## 3-hydroxyisobutyrate dehydrogenase (hibadh) in Xenopus tropicalis [Q5BKJ0]

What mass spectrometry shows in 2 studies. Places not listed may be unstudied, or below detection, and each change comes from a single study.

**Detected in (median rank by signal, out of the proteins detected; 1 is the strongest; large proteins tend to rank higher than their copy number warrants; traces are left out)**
embryo	no. 250 of 1900 (1 study)
toe tip	no. 650 of 2300 (1 study)
back skin	no. 630 of 2100 (1 study)
toe tip with claw	no. 890 of 2100 (1 study)